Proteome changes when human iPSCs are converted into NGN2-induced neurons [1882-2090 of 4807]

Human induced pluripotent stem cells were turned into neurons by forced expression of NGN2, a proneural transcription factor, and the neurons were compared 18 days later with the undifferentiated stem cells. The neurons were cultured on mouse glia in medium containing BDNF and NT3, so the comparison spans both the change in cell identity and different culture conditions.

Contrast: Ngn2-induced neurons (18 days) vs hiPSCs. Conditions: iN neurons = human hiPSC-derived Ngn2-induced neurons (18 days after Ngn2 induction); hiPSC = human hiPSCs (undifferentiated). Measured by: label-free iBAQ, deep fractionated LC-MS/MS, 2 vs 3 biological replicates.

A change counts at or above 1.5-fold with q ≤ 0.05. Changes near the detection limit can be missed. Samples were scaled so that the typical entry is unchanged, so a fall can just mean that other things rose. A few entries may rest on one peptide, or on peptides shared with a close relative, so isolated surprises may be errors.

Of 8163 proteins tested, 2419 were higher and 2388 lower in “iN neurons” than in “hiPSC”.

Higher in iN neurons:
  NKIRAS2 NF-kappa-B inhibitor-interacting Ras-like protein 2; 6.7-fold, 2/2 agree, q=0.02
  ROBO1 Roundabout homolog 1; 6.7-fold, 2/2 agree, q=0.0006
  IDH2 Isocitrate dehydrogenase [NADP], mitochondrial; 6.7-fold, 2/2 agree, q=0.0001
  GFRA1 GDNF family receptor alpha-1; 6.7-fold, 2/2 agree, q=0.002
  KIF1B Kinesin-like protein KIF1B; 6.7-fold, 2/2 agree, q=0.0006
  NF2 Merlin; 6.7-fold, 2/2 agree, q=0.001
  RABEP2 Rab GTPase-binding effector protein 2; 6.7-fold, 2/2 agree, q=0.004
  PEX10 Peroxisome biogenesis factor 10; 6.7-fold, 2/2 agree, q=0.03
  FAIM2 Protein lifeguard 2; 6.7-fold, 2/2 agree, q=0.007
  EGFLAM Pikachurin; 6.6-fold, 2/2 agree, q=0.009
  PEX5L PEX5-related protein; 6.6-fold, 2/2 agree, q=0.02
  ROGDI Protein rogdi homolog; 6.6-fold, 2/2 agree, q=0.004
  GPX7 Glutathione peroxidase 7; 6.6-fold, 2/2 agree, q=0.004
  JAKMIP2 Janus kinase and microtubule-interacting protein 2; 6.6-fold, 2/2 agree, q=0.002
  SNX25 Sorting nexin-25; 6.6-fold, 2/2 agree, q=0.006
  CKB Creatine kinase B-type; 6.6-fold, 2/2 agree, q=0.0009
  DIRAS1 GTP-binding protein Di-Ras1; 6.6-fold, 2/2 agree, q=0.009
  BLTP3B Bridge-like lipid transfer protein family member 3B; 6.6-fold, 2/2 agree, q=0.002
  MARK1 Serine/threonine-protein kinase MARK1; 6.6-fold, 2/2 agree, q=0.01
  AADAT Kynurenine/alpha-aminoadipate aminotransferase, mitochondrial; 6.6-fold, 2/2 agree, q=0.002
  RAP2C Ras-related protein Rap-2c; 6.6-fold, 2/2 agree, q=0.04
  NOL4L Nucleolar protein 4-like; 6.6-fold, 2/2 agree, q=0.003
  RAB22A Ras-related protein Rab-22A; 6.5-fold, 2/2 agree, q=0.004
  GBA2 Non-lysosomal glucosylceramidase; 6.5-fold, 2/2 agree, q=0.02
  CCDC120 Coiled-coil domain-containing protein 120; 6.5-fold, 2/2 agree, q=0.009
  DHTKD1 2-oxoadipate dehydrogenase complex component E1; 6.5-fold, 2/2 agree, q=0.005
  GIT2 ARF GTPase-activating protein GIT2; 6.5-fold, 2/2 agree, q=0.002
  LMAN2L VIP36-like protein; 6.5-fold, 2/2 agree, q=0.005
  NPR2 Atrial natriuretic peptide receptor 2; 6.5-fold, 2/2 agree, q=0.004
  CBR3 Carbonyl reductase [NADPH] 3; 6.5-fold, 2/2 agree, q=0.02
  MYCBP2 E3 ubiquitin-protein ligase MYCBP2; 6.5-fold, 2/2 agree, q=0.03
  ARHGAP32 Rho GTPase-activating protein 32; 6.5-fold, 2/2 agree, q=0.003
  KSR1 Kinase suppressor of Ras 1; 6.5-fold, 2/2 agree, q=0.0007
  PPIP5K2 Inositol hexakisphosphate and diphosphoinositol-pentakisphosphate kinase 2; 6.5-fold, 2/2 agree, q=0.0007
  KIF3B Kinesin-like protein KIF3B; 6.5-fold, 2/2 agree, q=0.001
  AHNAK Neuroblast differentiation-associated protein AHNAK; 6.5-fold, 2/2 agree, q=0.001
  RASA4 Ras GTPase-activating protein 4; 6.4-fold, 2/2 agree, q=0.004
  TTC5 Tetratricopeptide repeat protein 5; 6.4-fold, 2/2 agree, q=0.0003
  CYTH1 Cytohesin-1; 6.4-fold, 2/2 agree, q=0.03
  LRRC49 Leucine-rich repeat-containing protein 49; 6.4-fold, 2/2 agree, q=0.006
  RAB6A Ras-related protein Rab-6A; 6.4-fold, 2/2 agree, q=0.0001
  CCDC88A Girdin; 6.4-fold, 2/2 agree, q=0.0008
  GNAQ Guanine nucleotide-binding protein G(q) subunit alpha; 6.4-fold, 2/2 agree, q=0.0001
  ABCD1 ATP-binding cassette sub-family D member 1; 6.4-fold, 2/2 agree, q=0.01
  TBC1D25 TBC1 domain family member 25; 6.4-fold, 2/2 agree, q=0.02
  KCNA3 Potassium voltage-gated channel subfamily A member 3; 6.4-fold, 2/2 agree, q=0.006
  KIDINS220 Kinase D-interacting substrate of 220 kDa; 6.4-fold, 2/2 agree, q=0.0001
  CAB39 Calcium-binding protein 39; 6.4-fold, 2/2 agree, q=0.003
  ANKRD50 Ankyrin repeat domain-containing protein 50; 6.4-fold, 2/2 agree, q=0.003
  MAOB Amine oxidase [flavin-containing] B; 6.3-fold, 2/2 agree, q=0.02
  CLCN4 H(+)/Cl(-) exchange transporter 4; 6.3-fold, 2/2 agree, q=0.04
  FUCA1 Tissue alpha-L-fucosidase; 6.3-fold, 2/2 agree, q=0.006
  C1orf21 Uncharacterized protein C1orf21; 6.3-fold, 2/2 agree, q=0.006
  PRKCA Protein kinase C alpha type; 6.3-fold, 2/2 agree, q=0.0005
  ZDHHC9 Palmitoyltransferase ZDHHC9; 6.3-fold, 2/2 agree, q=0.007
  DNAH11 Dynein axonemal heavy chain 11; 6.3-fold, 2/2 agree, q=0.005
  ARHGAP26 Rho GTPase-activating protein 26; 6.3-fold, 2/2 agree, q=0.02
  DST Dystonin; 6.3-fold, 2/2 agree, q=0.0001
  CDK5RAP2 CDK5 regulatory subunit-associated protein 2; 6.2-fold, 2/2 agree, q=0.006
  ARHGAP33 Rho GTPase-activating protein 33; 6.2-fold, 2/2 agree, q=0.003
  BCLAF3 BCLAF1 and THRAP3 family member 3; 6.2-fold, 2/2 agree, q=0.003
  SEC14L2 SEC14-like protein 2; 6.2-fold, 2/2 agree, q=0.02
  CNIH2 Protein cornichon homolog 2; 6.2-fold, 2/2 agree, q=0.02
  VPS26B Vacuolar protein sorting-associated protein 26B; 6.2-fold, 2/2 agree, q=0.0003
  SCARB2 Lysosome membrane protein 2; 6.2-fold, 2/2 agree, q=0.0002
  NIPSNAP2 Protein NipSnap homolog 2; 6.2-fold, 2/2 agree, q=0.0002
  SH3GLB1 Endophilin-B1; 6.2-fold, 2/2 agree, q=0.0008
  PRKACB cAMP-dependent protein kinase catalytic subunit beta; 6.2-fold, 2/2 agree, q=0.0005
  ACTR10 Actin-related protein 10; 6.2-fold, 2/2 agree, q=0.0003
  SLC25A18 Mitochondrial glutamate carrier 2; 6.2-fold, 2/2 agree, q=0.04
  PABIR1 PPP2R1A-PPP2R2A-interacting phosphatase regulator 1; 6.2-fold, 2/2 agree, q=0.01
  KIAA1191 Putative monooxygenase p33MONOX; 6.2-fold, 2/2 agree, q=0.01
  PRKCD Protein kinase C delta type; 6.2-fold, 2/2 agree, q=0.001
  LYST Lysosomal-trafficking regulator; 6.2-fold, 2/2 agree, q=0.003
  SNPH Syntaphilin; 6.2-fold, 2/2 agree, q=0.002
  UNC13A Protein unc-13 homolog A; 6.2-fold, 2/2 agree, q=0.004
  ACAT1 Acetyl-CoA acetyltransferase, mitochondrial; 6.1-fold, 2/2 agree, q=0.0002
  CCM2 Cerebral cavernous malformations 2 protein; 6.1-fold, 2/2 agree, q=0.003
  KIAA0930 Uncharacterized protein KIAA0930; 6.1-fold, 2/2 agree, q=0.04
  OSCP1 Protein OSCP1; 6.1-fold, 2/2 agree, q=0.007
  BIRC2 Baculoviral IAP repeat-containing protein 2; 6.1-fold, 2/2 agree, q=0.008
  FBXO42 F-box only protein 42; 6.1-fold, 2/2 agree, q=0.02
  BCS1L Mitochondrial chaperone BCS1; 6.1-fold, 2/2 agree, q=0.0006
  NCS1 Neuronal calcium sensor 1; 6.1-fold, 2/2 agree, q=0.0004
  SRGAP2 SLIT-ROBO Rho GTPase-activating protein 2; 6.1-fold, 2/2 agree, q=0.0006
  WASF1 Actin-binding protein WASF1; 6.1-fold, 2/2 agree, q=0.003
  BPGM Bisphosphoglycerate mutase; 6-fold, 2/2 agree, q=0.0009
  JMY Junction-mediating and -regulatory protein; 6-fold, 2/2 agree, q=0.005
  DNAH1 Dynein axonemal heavy chain 1; 6-fold, 2/2 agree, q=0.007
  GNB1 Guanine nucleotide-binding protein G(I)/G(S)/G(T) subunit beta-1; 6-fold, 2/2 agree, q=0.0001
  SEZ6L Seizure 6-like protein; 6-fold, 2/2 agree, q=0.03
  PGS1 CDP-diacylglycerol--glycerol-3-phosphate 3-phosphatidyltransferase, mitochondrial; 6-fold, 2/2 agree, q=0.01
  SERPINB6 Serpin B6; 6-fold, 2/2 agree, q=0.01
  ZZEF1 Zinc finger ZZ-type and EF-hand domain-containing protein 1; 6-fold, 2/2 agree, q=0.02
  BACH2 Transcription regulator protein BACH2; 6-fold, 2/2 agree, q=0.003
  TERF2 Telomeric repeat-binding factor 2; 6-fold, 2/2 agree, q=0.006
  ECHDC1 Ethylmalonyl-CoA decarboxylase; 6-fold, 2/2 agree, q=0.002
  CFI Complement factor I; 6-fold, 2/2 agree, q=0.004
  OTUD7A OTU domain-containing protein 7A; 5.9-fold, 2/2 agree, q=0.02
  PDZRN3 E3 ubiquitin-protein ligase PDZRN3; 5.9-fold, 2/2 agree, q=0.008
  RC3H1 Roquin-1; 5.9-fold, 2/2 agree, q=0.008
  MAPRE2 Microtubule-associated protein RP/EB family member 2; 5.9-fold, 2/2 agree, q=0.0001
  DIRAS2 GTP-binding protein Di-Ras2; 5.9-fold, 2/2 agree, q=0.001
  SBF2 Myotubularin-related protein 13; 5.9-fold, 2/2 agree, q=0.002

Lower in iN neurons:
  APRT Adenine phosphoribosyltransferase; 4.2-fold, 2/2 agree, q=0.0005
  SNRPE Small nuclear ribonucleoprotein E; 4.1-fold, 2/2 agree, q=0.004
  EIF1AY Eukaryotic translation initiation factor 1A, Y-chromosomal; 4.1-fold, 2/2 agree, q=0.0002
  NUP54 Nucleoporin p54; 4.1-fold, 2/2 agree, q=0.0008
  POLR2D DNA-directed RNA polymerase II subunit RPB4; 4.1-fold, 2/2 agree, q=0.001
  ASDURF ASNSD1 upstream open reading frame protein; 4.1-fold, 2/2 agree, q=0.02
  NSA2 Ribosome biogenesis protein NSA2 homolog; 4.1-fold, 2/2 agree, q=0.002
  MTHFS 5-formyltetrahydrofolate cyclo-ligase; 4.1-fold, 2/2 agree, q=0.02
  TSKU Tsukushi; 4.1-fold, 2/2 agree, q=0.01
  SLC31A1 High affinity copper uptake protein 1; 4.1-fold, 2/2 agree, q=0.004
  CACYBP Calcyclin-binding protein; 4.1-fold, 2/2 agree, q=0.001
  ZNF689 Zinc finger protein 689; 4.1-fold, 2/2 agree, q=0.02
  FLNA Filamin-A; 4.1-fold, 2/2 agree, q=0.0001
  MORF4L2 Mortality factor 4-like protein 2; 4.1-fold, 2/2 agree, q=0.04
  ZGPAT Zinc finger CCCH-type with G patch domain-containing protein; 4.1-fold, 2/2 agree, q=0.004
  CDC25C M-phase inducer phosphatase 3; 4.1-fold, 2/2 agree, q=0.002
  TMA16 Translation machinery-associated protein 16; 4.1-fold, 2/2 agree, q=0.01
  NSMCE2 E3 SUMO-protein ligase NSE2; 4.1-fold, 2/2 agree, q=0.002
  RHBDD1 Rhomboid-related protein 4; 4.1-fold, 2/2 agree, q=0.01
  DPY30 Protein dpy-30 homolog; 4.1-fold, 2/2 agree, q=0.0006
  KLHL18 Kelch-like protein 18; 4.1-fold, 2/2 agree, q=0.008
  PSMG2 Proteasome assembly chaperone 2; 4.1-fold, 2/2 agree, q=0.002
  APIP Methylthioribulose-1-phosphate dehydratase; 4.1-fold, 2/2 agree, q=0.002
  SUMO1 Small ubiquitin-related modifier 1; 4.1-fold, 2/2 agree, q=0.0003
  ALMS1 Centrosome-associated protein ALMS1; 4.1-fold, 2/2 agree, q=0.0007
  RHOH Rho-related GTP-binding protein RhoH; 4.1-fold, 2/2 agree, q=0.005
  ELL RNA polymerase II elongation factor ELL; 4.1-fold, 2/2 agree, q=0.003
  CDC45 Cell division control protein 45 homolog; 4.1-fold, 2/2 agree, q=0.006
  BTBD10 BTB/POZ domain-containing protein 10; 4.1-fold, 2/2 agree, q=0.02
  DNTTIP2 Deoxynucleotidyltransferase terminal-interacting protein 2; 4.1-fold, 2/2 agree, q=0.0008
  POU2F1 POU domain, class 2, transcription factor 1; 4.1-fold, 2/2 agree, q=0.006
  USP10 Ubiquitin carboxyl-terminal hydrolase 10; 4.1-fold, 2/2 agree, q=0.0003
  FAM3A Protein FAM3A; 4.1-fold, 2/2 agree, q=0.009
  WASF2 Actin-binding protein WASF2; 4.1-fold, 2/2 agree, q=0.0009
  TXNDC12 Thioredoxin domain-containing protein 12; 4.1-fold, 2/2 agree, q=0.008
  RACK1 Small ribosomal subunit protein RACK1; 4.1-fold, 2/2 agree, q=0.0001
  DUOX1 Dual oxidase 1; 4-fold, 2/2 agree, q=0.02
  NAP1L1 Nucleosome assembly protein 1-like 1; 4-fold, 2/2 agree, q=0.0005
  ATP6V0A2 V-type proton ATPase 116 kDa subunit a 2; 4-fold, 2/2 agree, q=0.001
  AAMP Angio-associated migratory cell protein; 4-fold, 2/2 agree, q=0.006
  STEAP3 Metalloreductase STEAP3; 4-fold, 2/2 agree, q=0.01
  PROSER1 Proline and serine-rich protein 1; 4-fold, 2/2 agree, q=0.02
  SAP30BP SAP30-binding protein; 4-fold, 2/2 agree, q=0.001
  GRID2 Glutamate receptor ionotropic, delta-2; 4-fold, 2/2 agree, q=0.02
  NOL10 Nucleolar protein 10; 4-fold, 2/2 agree, q=0.0008
  SMNDC1 Survival of motor neuron-related-splicing factor 30; 4-fold, 2/2 agree, q=0.001
  FASTKD2 FAST kinase domain-containing protein 2, mitochondrial; 4-fold, 2/2 agree, q=0.003
  BUD23 18S rRNA (guanine-N(7))-methyltransferase; 4-fold, 2/2 agree, q=0.008
  FLVCR1 Choline/ethanolamine transporter FLVCR1; 4-fold, 2/2 agree, q=0.001
  BOP1 Ribosome biogenesis protein BOP1; 4-fold, 2/2 agree, q=0.0005
  ZMYM1 Zinc finger MYM-type protein 1; 4-fold, 2/2 agree, q=0.005
  C9orf85 Uncharacterized protein C9orf85; 4-fold, 2/2 agree, q=0.04
  AIRIM AFG2-interacting ribosome maturation factor; 4-fold, 2/2 agree, q=0.03
  EIF3H Eukaryotic translation initiation factor 3 subunit H; 4-fold, 2/2 agree, q=0.007
  TXLNG Gamma-taxilin; 4-fold, 2/2 agree, q=0.0003
  ENY2 Transcription and mRNA export factor ENY2; 4-fold, 2/2 agree, q=0.005
  RNASEH2B Ribonuclease H2 subunit B; 4-fold, 2/2 agree, q=0.003
  IDE Insulin-degrading enzyme; 4-fold, 2/2 agree, q=0.0004
  PSPH Phosphoserine phosphatase; 4-fold, 2/2 agree, q=0.0006
  SDF4 45 kDa calcium-binding protein; 4-fold, 2/2 agree, q=0.0009
  CHD1 Chromodomain-helicase-DNA-binding protein 1; 4-fold, 2/2 agree, q=0.0004
  ANXA11 Annexin A11; 4-fold, 2/2 agree, q=0.0002
  DCTD Deoxycytidylate deaminase; 4-fold, 2/2 agree, q=0.0008
  UTP6 U3 small nucleolar RNA-associated protein 6 homolog; 4-fold, 2/2 agree, q=0.0007
  CEP250 Centrosome-associated protein CEP250; 4-fold, 2/2 agree, q=0.005
  OIP5 Protein Mis18-beta; 4-fold, 2/2 agree, q=0.009
  FBXL4 F-box/LRR-repeat protein 4; 4-fold, 2/2 agree, q=0.01
  AK6 Adenylate kinase isoenzyme 6; 4-fold, 2/2 agree, q=0.008
  GCDH Glutaryl-CoA dehydrogenase, mitochondrial; 4-fold, 2/2 agree, q=0.002
  ZNF207 BUB3-interacting and GLEBS motif-containing protein ZNF207; 4-fold, 2/2 agree, q=0.002
  G3BP1 Ras GTPase-activating protein-binding protein 1; 4-fold, 2/2 agree, q=0.0002
  PPHLN1 Periphilin-1; 3.9-fold, 2/2 agree, q=0.001
  ARHGEF10 Rho guanine nucleotide exchange factor 10; 3.9-fold, 2/2 agree, q=0.002
  OR4K3 Olfactory receptor 4K3; 3.9-fold, 2/2 agree, q=0.01
  ARHGEF26 Rho guanine nucleotide exchange factor 26; 3.9-fold, 2/2 agree, q=0.01
  DHCR24 Delta(24)-sterol reductase; 3.9-fold, 2/2 agree, q=0.0003
  NGDN Neuroguidin; 3.9-fold, 2/2 agree, q=0.003
  TRIT1 tRNA dimethylallyltransferase; 3.9-fold, 2/2 agree, q=0.01
  C1orf122 Uncharacterized protein C1orf122; 3.9-fold, 2/2 agree, q=0.004
  GRN Progranulin; 3.9-fold, 2/2 agree, q=0.002
  EEF1B2 Elongation factor 1-beta; 3.9-fold, 2/2 agree, q=0.002
  CFDP1 Craniofacial development protein 1; 3.9-fold, 2/2 agree, q=0.01
  C1GALT1C1 C1GALT1-specific chaperone 1; 3.9-fold, 2/2 agree, q=0.007
  DNMT1 DNA (cytosine-5)-methyltransferase 1; 3.9-fold, 2/2 agree, q=0.0001
  RCL1 RNA 3'-terminal phosphate cyclase-like protein; 3.9-fold, 2/2 agree, q=0.0005
  RANBP1 Ran-specific GTPase-activating protein; 3.9-fold, 2/2 agree, q=0.0009
  TRIM71 E3 ubiquitin-protein ligase TRIM71; 3.9-fold, 2/2 agree, q=0.0005
  UBE2D3 Ubiquitin-conjugating enzyme E2 D3; 3.9-fold, 2/2 agree, q=0.008
  MORF4L1 Mortality factor 4-like protein 1; 3.9-fold, 2/2 agree, q=0.002
  RPS21 Small ribosomal subunit protein eS21; 3.9-fold, 2/2 agree, q=0.0006
  CEP104 Centrosomal protein of 104 kDa; 3.9-fold, 2/2 agree, q=0.03
  PLTP Phospholipid transfer protein; 3.9-fold, 2/2 agree, q=0.005
  JADE1 Protein Jade-1; 3.9-fold, 2/2 agree, q=0.007
  PATZ1 POZ-, AT hook-, and zinc finger-containing protein 1; 3.9-fold, 2/2 agree, q=0.003
  FKBP11 Peptidyl-prolyl cis-trans isomerase FKBP11; 3.9-fold, 2/2 agree, q=0.04
  CCDC112 Coiled-coil domain-containing protein 112; 3.9-fold, 2/2 agree, q=0.01
  LRRN1 Leucine-rich repeat neuronal protein 1; 3.9-fold, 2/2 agree, q=0.001
  POLR1E DNA-directed RNA polymerase I subunit RPA49; 3.9-fold, 2/2 agree, q=0.002
  MTG2 Mitochondrial ribosome-associated GTPase 2; 3.9-fold, 2/2 agree, q=0.01
  C1QBP Complement component 1 Q subcomponent-binding protein, mitochondrial; 3.9-fold, 2/2 agree, q=0.0003
  LACTB2 Endoribonuclease LACTB2; 3.9-fold, 2/2 agree, q=0.006
  P3H1 Prolyl 3-hydroxylase 1; 3.9-fold, 2/2 agree, q=0.0009
  ITGA6 Integrin alpha-6; 3.9-fold, 2/2 agree, q=0.0002
  SUDS3 Sin3 histone deacetylase corepressor complex component SDS3; 3.9-fold, 2/2 agree, q=0.001
  BOLA2 BolA-like protein 2; 3.9-fold, 2/2 agree, q=0.001